## A0A0D9RLK7, V-type proton ATPase subunit D, Chlorocebus sabaeus

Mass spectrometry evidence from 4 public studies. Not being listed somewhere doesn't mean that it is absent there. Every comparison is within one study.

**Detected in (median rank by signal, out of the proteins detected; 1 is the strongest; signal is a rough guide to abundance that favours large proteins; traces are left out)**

  Vero E6 cells	rank 1400 of 5100 (2 studies, 1200 to 1500)
  Vero E6 cells (Chlorocebus sabaeus with Severe acute respiratory syndrome coronavirus 2)	rank 1400 of 4400 (3 studies, 1000 to 1500)
  COS-7 cells	rank 2200 of 7900 (1 study)